== MSY1 (Tyrosine--tRNA ligase, mitochondrial), Saccharomyces cerevisiae ==

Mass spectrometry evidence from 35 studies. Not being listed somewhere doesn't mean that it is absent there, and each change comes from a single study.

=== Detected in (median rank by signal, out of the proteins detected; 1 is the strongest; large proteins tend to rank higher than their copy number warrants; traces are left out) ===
- cultured cells: #1700 of 3700 (27 studies, middle half 1300 to 2100)
- meiotic cells: #1800 of 2600 (1 study)

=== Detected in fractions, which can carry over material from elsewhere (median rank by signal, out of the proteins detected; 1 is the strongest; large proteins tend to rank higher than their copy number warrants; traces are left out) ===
- cultured cells, mitochondria: #470 of 2100 (6 studies, 210 to 700)

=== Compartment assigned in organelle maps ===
- mitochondrion: yeast cells

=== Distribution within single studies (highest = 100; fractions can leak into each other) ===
- fractions of cultured cells: 3,000 g pellet 100, 1,000 g pellet 79, 6,000 g pellet 21, cytosol 4

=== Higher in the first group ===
- rpn4 deletion vs wild type, both untreated, in wild-type Saccharomyces cerevisiae cells grown in SCD medium: 1.6× (n=4)
- ethanol vs glucose as carbon source, wild type, in Saccharomyces cerevisiae cells: 1.8× (n=4)

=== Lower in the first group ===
- nitrogen limitation (C/N 30) vs carbon limitation, in Saccharomyces cerevisiae chemostat cultures at dilution rate 0.2 per hour: 2.1× (n=2)
- nitrogen limitation (C/N 50) vs carbon limitation, in Saccharomyces cerevisiae chemostat cultures at dilution rate 0.2 per hour: 3.1× (n=2)
- nitrogen limitation (C/N 115) vs carbon limitation, in Saccharomyces cerevisiae chemostat cultures at dilution rate 0.2 per hour: 4.2× (n=2)